## Protein changes after T-cadherin knockdown in mouse C2C12 myotubes [1-178 of 356]

Mouse C2C12 myotubes were transfected with an siRNA against T-cadherin (Cdh13) and compared with myotubes given a control siRNA, neither group receiving added adiponectin. T-cadherin is a cell-surface, GPI-anchored cadherin and a major binding partner of the hormone adiponectin, and is proposed to dampen ERK signaling in muscle and heart.

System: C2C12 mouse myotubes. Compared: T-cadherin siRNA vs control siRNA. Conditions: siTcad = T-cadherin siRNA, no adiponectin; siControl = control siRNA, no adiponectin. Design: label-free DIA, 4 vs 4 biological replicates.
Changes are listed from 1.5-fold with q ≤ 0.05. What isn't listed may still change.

Of 6747 proteins compared, 199 were higher and 157 lower in “siTcad” than in “siControl”.

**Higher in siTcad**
Fbxo43 – F-box only protein 43 [Q8CDI2] [18-fold, 3/3 agree, q=0.03]
Hmmr – Hyaluronan mediated motility receptor [Q00547] [4.9-fold, 4/4 agree, q=0.0004]
Gbp1 – Guanylate-binding protein 1 [Q01514] [4.5-fold, 4/4 agree, q=3e-06]
Gbp3 – Guanylate-binding protein 3 [Q61107] [4.3-fold, 4/4 agree, q=0.001]
Znf260 – Zinc finger protein 260 [Q62513] [3.9-fold, 4/4 agree, q=0.03]
Tpx2 – Targeting protein for Xklp2 [A2APB8] [3.8-fold, 4/4 agree, q=0.001]
H2-Q8 – H-2 class I histocompatibility antigen, Q8 alpha chain [P14430] [3.8-fold, 4/4 agree, q=0.008]
Cnn1 – Calponin-1 [Q08091] [3.8-fold, 4/4 agree, q=1e-05]
Gbp2 – Guanylate-binding protein 2 [Q9Z0E6] [3.8-fold, 4/4 agree, q=9e-06]
Tacc3 – Transforming acidic coiled-coil-containing protein 3 [Q9JJ11] [3.2-fold, 4/4 agree, q=0.0002]
Cgnl1 – Cingulin-like protein 1 [Q6AW69] [3.2-fold, 4/4 agree, q=2e-05]
Tuba3a – Tubulin alpha-3 chain [P05214] [3.1-fold, 4/4 agree, q=0.03]
Kif11 – Kinesin-like protein KIF11 [Q6P9P6] [3.1-fold, 4/4 agree, q=0.0004]
Thsd4 – Thrombospondin type-1 domain-containing protein 4 [Q3UTY6] [3.1-fold, 4/4 agree, q=0.001]
Smoc2 – SPARC-related modular calcium-binding protein 2 [Q8CD91] [3.1-fold, 4/4 agree, q=0.002]
Kif14 – Kinesin-like protein KIF14 [L0N7N1] [3-fold, 4/4 agree, q=0.03]
Col1a1 – Collagen alpha-1(I) chain [P11087] [2.9-fold, 4/4 agree, q=2e-05]
Serpinb2 – Plasminogen activator inhibitor 2, macrophage [P12388] [2.7-fold, 4/4 agree, q=6e-05]
Ccnd1 – G1/S-specific cyclin-D1 [P25322] [2.6-fold, 4/4 agree, q=6e-05]
Top2a – DNA topoisomerase 2-alpha [Q01320] [2.5-fold, 4/4 agree, q=2e-05]
Prelp – Prolargin [Q9JK53] [2.5-fold, 4/4 agree, q=8e-05]
Col5a1 – Collagen alpha-1(V) chain [O88207] [2.4-fold, 4/4 agree, q=3e-05]
Chaf1a – Chromatin assembly factor 1 subunit A [Q9QWF0] [2.4-fold, 4/4 agree, q=0.008]
Tnc – Tenascin [Q80YX1] [2.4-fold, 4/4 agree, q=2e-05]
Postn – Periostin [Q62009] [2.4-fold, 4/4 agree, q=7e-05]
Rrm2 – Ribonucleoside-diphosphate reductase subunit M2 [P11157] [2.3-fold, 4/4 agree, q=4e-05]
C1s1 – Complement C1s-1 subcomponent [Q8CG14] [2.3-fold, 4/4 agree, q=0.02]
Spc25 – Kinetochore protein Spc25 [Q3UA16] [2.3-fold, 4/4 agree, q=0.0002]
Col2a1 – Collagen alpha-1(II) chain [P28481] [2.3-fold, 4/4 agree, q=0.0002]
Prc1 – Protein regulator of cytokinesis 1 [Q99K43] [2.3-fold, 4/4 agree, q=8e-05]
Itga4 – Integrin alpha-4 [Q00651] [2.3-fold, 4/4 agree, q=0.04]
Igsf10 – Immunoglobulin superfamily member 10 [Q3V1M1] [2.3-fold, 4/4 agree, q=0.005]
Anln – Anillin [Q8K298] [2.3-fold, 4/4 agree, q=4e-05]
Efnb2 – Ephrin-B2 [P52800] [2.3-fold, 4/4 agree, q=0.0006]
Crabp1 – Cellular retinoic acid-binding protein 1 [P62965] [2.3-fold, 4/4 agree, q=0.002]
Tdp2 – Tyrosyl-DNA phosphodiesterase 2 [Q9JJX7] [2.2-fold, 4/4 agree, q=0.004]
Col1a2 – Collagen alpha-2(I) chain [Q01149] [2.2-fold, 4/4 agree, q=5e-05]
Tagln – Transgelin [P37804] [2.2-fold, 4/4 agree, q=6e-05]
Pbk – Lymphokine-activated killer T-cell-originated protein kinase [Q9JJ78] [2.2-fold, 4/4 agree, q=7e-05]
Ifih1 – Interferon-induced helicase C domain-containing protein 1 [Q8R5F7] [2.2-fold, 4/4 agree, q=0.0009]
Spock2 – Testican-2 [Q9ER58] [2.2-fold, 4/4 agree, q=0.002]
Samd9l – Sterile alpha motif domain-containing protein 9-like [Q69Z37] [2.2-fold, 4/4 agree, q=0.0004]
C1ra – Complement C1r-A subcomponent [Q8CG16] [2.2-fold, 4/4 agree, q=0.0005]
Ldlrap1 – Low density lipoprotein receptor adapter protein 1 [Q8C142] [2.2-fold, 4/4 agree, q=0.0005]
Zmat3 – Zinc finger matrin-type protein 3 [O54836] [2.1-fold, 4/4 agree, q=0.002]
Pde4a – 3',5'-cyclic-AMP phosphodiesterase 4A [O89084] [2.1-fold, 4/4 agree, q=0.003]
Sod3 – Extracellular superoxide dismutase [Cu-Zn] [O09164] [2.1-fold, 4/4 agree, q=0.0005]
Chaf1b – Chromatin assembly factor 1 subunit B [Q9D0N7] [2.1-fold, 4/4 agree, q=0.0003]
Cpt1c – Palmitoyl thioesterase CPT1C [Q8BGD5] [2.1-fold, 4/4 agree, q=0.04]
Casp7 – Caspase-7 [P97864] [2.1-fold, 4/4 agree, q=0.0004]
Lancl3 – LanC-like protein 3 [Q8CD19] [2.1-fold, 4/4 agree, q=0.02]
Mki67 – Proliferation marker protein Ki-67 [E9PVX6] [2.1-fold, 4/4 agree, q=7e-05]
Scn5a – Sodium channel protein type 5 subunit alpha [Q9JJV9] [2.1-fold, 4/4 agree, q=0.005]
Usp45 – Ubiquitin carboxyl-terminal hydrolase 45 [Q8K387] [2-fold, 4/4 agree, q=0.001]
Fbln5 – Fibulin-5 [Q9WVH9] [2-fold, 4/4 agree, q=8e-05]
Parp10 – Protein mono-ADP-ribosyltransferase PARP10 [Q8CIE4] [2-fold, 4/4 agree, q=0.0001]
Q9D9H8 – Mitochondrial protein C2orf69 homolog [2-fold, 4/4 agree, q=0.01]
Cxxc5 – CXXC-type zinc finger protein 5 [Q91WA4] [2-fold, 4/4 agree, q=0.02]
Fchsd2 – F-BAR and double SH3 domains protein 2 [Q3USJ8] [2-fold, 4/4 agree, q=0.002]
Ca3 – Carbonic anhydrase 3 [P16015] [1.9-fold, 4/4 agree, q=8e-05]
Thbs2 – Thrombospondin-2 [Q03350] [1.9-fold, 4/4 agree, q=8e-05]
Itga11 – Integrin alpha-11 [P61622] [1.9-fold, 4/4 agree, q=0.001]
Apobr – Apolipoprotein B receptor [Q8VBT6] [1.9-fold, 4/4 agree, q=0.01]
Kif26b – Kinesin-like protein KIF26B [Q7TNC6] [1.9-fold, 4/4 agree, q=0.0003]
Nefm – Neurofilament medium polypeptide [P08553] [1.9-fold, 4/4 agree, q=6e-05]
Uhrf1 – E3 ubiquitin-protein ligase UHRF1 [Q8VDF2] [1.9-fold, 4/4 agree, q=0.0001]
Manba – Beta-mannosidase [Q8K2I4] [1.9-fold, 4/4 agree, q=7e-05]
Loxl1 – Lysyl oxidase homolog 1 [P97873] [1.9-fold, 4/4 agree, q=0.0002]
Thbs1 – Thrombospondin-1 [P35441] [1.9-fold, 4/4 agree, q=9e-05]
Col5a2 – Collagen alpha-2(V) chain [Q3U962] [1.8-fold, 4/4 agree, q=0.0001]
Diaph3 – Protein diaphanous homolog 3 [Q9Z207] [1.8-fold, 4/4 agree, q=0.003]
Pxdn – Peroxidasin homolog [Q3UQ28] [1.8-fold, 4/4 agree, q=8e-05]
Myl9 – Myosin regulatory light polypeptide 9 [Q9CQ19] [1.8-fold, 4/4 agree, q=0.0003]
Reep4 – Receptor expression-enhancing protein 4 [Q8K072] [1.8-fold, 4/4 agree, q=0.02]
Fbn2 – Fibrillin-2 [Q61555] [1.8-fold, 4/4 agree, q=0.001]
Pno1 – RNA-binding protein PNO1 [Q9CPS7] [1.8-fold, 4/4 agree, q=0.0008]
Ptpn6 – Tyrosine-protein phosphatase non-receptor type 6 [P29351] [1.8-fold, 4/4 agree, q=0.005]
Pcbp3 – Poly(rC)-binding protein 3 [P57722] [1.8-fold, 4/4 agree, q=0.01]
Tyms – Thymidylate synthase [P07607] [1.8-fold, 4/4 agree, q=0.0002]
Rcn3 – Reticulocalbin-3 [Q8BH97] [1.8-fold, 4/4 agree, q=0.0004]
Sowahc – Ankyrin repeat domain-containing protein SOWAHC [Q8C0J6] [1.8-fold, 4/4 agree, q=0.002]
Dhtkd1 – 2-oxoadipate dehydrogenase complex component E1 [A2ATU0] [1.8-fold, 4/4 agree, q=0.009]
Casp1 – Caspase-1 [P29452] [1.8-fold, 4/4 agree, q=0.004]
Hgf – Hepatocyte growth factor [Q08048] [1.8-fold, 4/4 agree, q=0.002]
Loxl2 – Lysyl oxidase homolog 2 [P58022] [1.8-fold, 4/4 agree, q=0.0003]
Rgs12 – Regulator of G-protein signaling 12 [Q8CGE9] [1.8-fold, 4/4 agree, q=0.002]
Aldh1l1 – Cytosolic 10-formyltetrahydrofolate dehydrogenase [Q8R0Y6] [1.8-fold, 4/4 agree, q=0.0002]
Cth – Cystathionine gamma-lyase [Q8VCN5] [1.8-fold, 4/4 agree, q=0.0006]
Enc1 – Ectoderm-neural cortex protein 1 [O35709] [1.7-fold, 4/4 agree, q=0.0009]

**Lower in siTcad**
Myl2 – Myosin regulatory light chain 2, ventricular/cardiac muscle isoform [P51667] [19-fold, 4/4 agree, q=0.01]
Cdh13 – Cadherin-13 [Q9WTR5] [18-fold, 4/4 agree, q=4e-07]
Gria3 – Glutamate receptor 3 [Q9Z2W9] [6.2-fold, 2/2 agree, q=0.03]
Rab39a – Ras-related protein Rab-39A [Q8BHD0] [5.4-fold, 3/3 agree, q=0.03]
Hspa12b – Heat shock 70 kDa protein 12B [Q9CZJ2] [3.8-fold, 4/4 agree, q=0.01]
Myh6 – Myosin-6 [Q02566] [3.5-fold, 4/4 agree, q=0.0003]
Coq8a – Atypical kinase COQ8A, mitochondrial [Q60936] [3-fold, 4/4 agree, q=2e-05]
Myh4 – Myosin-4 [Q5SX39] [2.8-fold, 4/4 agree, q=2e-05]
Pvalb – Parvalbumin alpha [P32848] [2.8-fold, 4/4 agree, q=0.0003]
Ablim3 – Actin-binding LIM protein 3 [Q69ZX8] [2.7-fold, 4/4 agree, q=7e-05]
Mga – MAX gene-associated protein [A2AWL7] [2.6-fold, 4/4 agree, q=0.02]
Gpt – Alanine aminotransferase 1 [Q8QZR5] [2.5-fold, 4/4 agree, q=7e-05]
Ddr1 – Epithelial discoidin domain-containing receptor 1 [Q03146] [2.4-fold, 4/4 agree, q=0.003]
Myh7b – Myosin-7B [A2AQP0] [2.4-fold, 4/4 agree, q=0.0005]
Znf568 – Zinc finger protein 568 [E9PYI1] [2.4-fold, 4/4 agree, q=0.02]
Trim63 – E3 ubiquitin-protein ligase TRIM63 [Q38HM4] [2.3-fold, 4/4 agree, q=0.01]
Slc2a6 – Solute carrier family 2, facilitated glucose transporter member 6 [Q3UDF0] [2.3-fold, 4/4 agree, q=0.001]
Ccdc18 – Coiled-coil domain-containing protein 18 [Q640L5] [2.3-fold, 4/4 agree, q=0.002]
Myh8 – Myosin-8 [P13542] [2.3-fold, 4/4 agree, q=0.0001]
Lysmd1 – LysM and putative peptidoglycan-binding domain-containing protein 1 [Q9D0E3] [2.3-fold, 4/4 agree, q=0.02]
Myh1 – Myosin-1 [Q5SX40] [2.3-fold, 4/4 agree, q=0.0001]
Casq1 – Calsequestrin-1 [O09165] [2.2-fold, 4/4 agree, q=0.0001]
Dhrs7c – Dehydrogenase/reductase SDR family member 7C [Q8CHS7] [2.2-fold, 4/4 agree, q=0.0001]
Ric8b – Chaperone Ric-8B [Q80XE1] [2.2-fold, 4/4 agree, q=0.05]
Mb – Myoglobin [P04247] [2.2-fold, 4/4 agree, q=0.0002]
Gsta1 – Glutathione S-transferase A1 [P13745] [2.2-fold, 4/4 agree, q=3e-05]
Dtnb – Dystrobrevin beta [O70585] [2.2-fold, 4/4 agree, q=0.02]
Pcgf5 – Polycomb group RING finger protein 5 [Q3UK78] [2.1-fold, 4/4 agree, q=0.009]
Cpeb2 – Cytoplasmic polyadenylation element-binding protein 2 [Q812E0] [2.1-fold, 4/4 agree, q=0.03]
Fmo1 – Flavin-containing monooxygenase 1 [P50285] [2.1-fold, 4/4 agree, q=0.0003]
Ryr1 – Ryanodine receptor 1 [E9PZQ0] [2.1-fold, 4/4 agree, q=8e-05]
Sh3bgr – SH3 domain-binding glutamic acid-rich protein [Q9WUZ7] [2.1-fold, 4/4 agree, q=0.0005]
Tor3a – Torsin-3A [Q9ER38] [2-fold, 4/4 agree, q=0.0002]
Capn3 – Calpain-3 [Q64691] [2-fold, 4/4 agree, q=0.0001]
Srl – Sarcalumenin [Q7TQ48] [2-fold, 4/4 agree, q=0.0001]
Dhrs3 – Short-chain dehydrogenase/reductase 3 [O88876] [2-fold, 4/4 agree, q=0.006]
Mapt – Microtubule-associated protein tau [P10637] [2-fold, 4/4 agree, q=0.003]
Acta1 – Actin, alpha skeletal muscle [P68134] [2-fold, 4/4 agree, q=0.0003]
Txlnb – Beta-taxilin [Q8VBT1] [2-fold, 4/4 agree, q=6e-05]
Dnajc16 – DnaJ homolog subfamily C member 16 [Q80TN4] [2-fold, 4/4 agree, q=0.002]
Sgpl1 – Sphingosine-1-phosphate lyase 1 [Q8R0X7] [2-fold, 4/4 agree, q=0.0004]
Dusp28 – Dual specificity phosphatase 28 [Q8BTR5] [1.9-fold, 4/4 agree, q=0.001]
Alg13 – UDP-N-acetylglucosamine transferase subunit ALG13 [Q9D8C3] [1.9-fold, 4/4 agree, q=0.003]
Q91WD4 – UPF0415 protein C7orf25 homolog [1.9-fold, 4/4 agree, q=0.01]
Tmem219 – Insulin-like growth factor-binding protein 3 receptor [Q9D123] [1.9-fold, 4/4 agree, q=0.03]
Mypn – Myopalladin [Q5DTJ9] [1.9-fold, 4/4 agree, q=0.001]
Lmod3 – Leiomodin-3 [E9QA62] [1.9-fold, 4/4 agree, q=0.0001]
Myom3 – Myomesin-3 [A2ABU4] [1.9-fold, 4/4 agree, q=0.0003]
Klhl41 – Kelch-like protein 41 [A2AUC9] [1.9-fold, 4/4 agree, q=0.0002]
Nudt1 – Oxidized purine nucleoside triphosphate hydrolase [P53368] [1.9-fold, 4/4 agree, q=0.02]
Apobec2 – C->U-editing enzyme APOBEC-2 [Q9WV35] [1.9-fold, 4/4 agree, q=0.0002]
Xpnpep2 – Xaa-Pro aminopeptidase 2 [B1AVD1] [1.9-fold, 4/4 agree, q=0.002]
Csrp3 – Cysteine and glycine-rich protein 3 [P50462] [1.9-fold, 4/4 agree, q=0.0003]
Phykpl – 5-phosphohydroxy-L-lysine phospho-lyase [Q8R1K4] [1.8-fold, 4/4 agree, q=0.02]
Slc25a31 – ADP/ATP translocase 4 [Q3V132] [1.8-fold, 4/4 agree, q=0.02]
Myl6b – Myosin light chain 6B [Q8CI43] [1.8-fold, 4/4 agree, q=6e-05]
Myh7 – Myosin-7 [Q91Z83] [1.8-fold, 4/4 agree, q=0.0002]
Atp2a1 – Sarcoplasmic/endoplasmic reticulum calcium ATPase 1 [Q8R429] [1.8-fold, 4/4 agree, q=0.0001]
Tomm5 – Mitochondrial import receptor subunit TOM5 homolog [B1AXP6] [1.8-fold, 4/4 agree, q=0.002]
Stard3nl – STARD3 N-terminal-like protein [Q9DCI3] [1.8-fold, 4/4 agree, q=0.02]
Ppm1e – Protein phosphatase 1E [Q80TL0] [1.8-fold, 4/4 agree, q=0.002]
Gmeb2 – Glucocorticoid modulatory element-binding protein 2 [P58929] [1.8-fold, 4/4 agree, q=0.03]
Ddhd1 – Phospholipase DDHD1 [Q80YA3] [1.8-fold, 4/4 agree, q=0.04]
Mtrf1l – Peptide chain release factor 1-like, mitochondrial [Q8BJU9] [1.8-fold, 4/4 agree, q=0.0002]
Unc45b – Protein unc-45 homolog B [Q8CGY6] [1.8-fold, 4/4 agree, q=0.0002]
Plpp7 – Inactive phospholipid phosphatase 7 [Q91WB2] [1.8-fold, 4/4 agree, q=0.005]
Tnnt3 – Troponin T, fast skeletal muscle [Q9QZ47] [1.8-fold, 4/4 agree, q=0.0002]
Ranbp10 – Ran-binding protein 10 [Q6VN19] [1.7-fold, 4/4 agree, q=0.0005]
Zdhhc20 – Palmitoyltransferase ZDHHC20 [Q5Y5T1] [1.7-fold, 4/4 agree, q=0.001]
Myom1 – Myomesin-1 [Q62234] [1.7-fold, 4/4 agree, q=0.002]
Igfbp5 – Insulin-like growth factor-binding protein 5 [Q07079] [1.7-fold, 4/4 agree, q=0.0002]
Coq5 – 2-methoxy-6-polyprenyl-1,4-benzoquinol methylase, mitochondrial [Q9CXI0] [1.7-fold, 4/4 agree, q=0.006]
Ckm – Creatine kinase M-type [P07310] [1.7-fold, 4/4 agree, q=0.0002]
Tbx15 – T-box transcription factor TBX15 [O70306] [1.7-fold, 4/4 agree, q=0.009]
Erbb3 – Receptor tyrosine-protein kinase erbB-3 [Q61526] [1.7-fold, 4/4 agree, q=0.001]
Cmbl – Carboxymethylenebutenolidase homolog [Q8R1G2] [1.7-fold, 4/4 agree, q=0.0002]
Obscn – Obscurin [A2AAJ9] [1.7-fold, 4/4 agree, q=0.0003]
Aqp5 – Aquaporin-5 [Q9WTY4] [1.7-fold, 4/4 agree, q=0.0008]
Nbeal2 – Neurobeachin-like protein 2 [Q6ZQA0] [1.7-fold, 4/4 agree, q=0.002]
Phospho1 – Phosphoethanolamine/phosphocholine phosphatase [Q8R2H9] [1.7-fold, 4/4 agree, q=0.0002]
Chrnd – Acetylcholine receptor subunit delta [P02716] [1.7-fold, 4/4 agree, q=0.002]
Opa3 – Optic atrophy 3 protein homolog [Q505D7] [1.7-fold, 4/4 agree, q=0.003]
Pgam2 – Phosphoglycerate mutase 2 [O70250] [1.7-fold, 4/4 agree, q=0.0002]
Aldh3a1 – Aldehyde dehydrogenase, dimeric NADP-preferring [P47739] [1.7-fold, 4/4 agree, q=0.0003]
Hdhd5 – Haloacid dehalogenase-like hydrolase domain-containing 5 [Q91WM2] [1.7-fold, 4/4 agree, q=0.002]
Cryab – Alpha-crystallin B chain [P23927] [1.7-fold, 4/4 agree, q=0.0003]
Fsd1l – FSD1-like protein [Q8BYN5] [1.7-fold, 4/4 agree, q=0.01]
Ccdc13 – Coiled-coil domain-containing protein 13 [D3YV10] [1.7-fold, 4/4 agree, q=0.005]
Ptrh1 – Probable peptidyl-tRNA hydrolase [Q8BW00] [1.7-fold, 4/4 agree, q=0.006]

Proteins of dividing cells rise, including cyclin D1 (a classic ERK target), Tpx2, Kif11, Top2a and Rrm2, along with collagens, periostin and interferon-inducible guanylate-binding proteins. Mature muscle proteins fall: several myosin heavy chains (Myh4, Myh1, Myh8), calsequestrin-1, myoglobin and the atrophy ligase Trim63. The knockdown therefore seems to leave fewer fully differentiated myotubes, so part of the list may reflect an altered differentiation state or off-target effects of the siRNA and not direct T-cadherin signaling.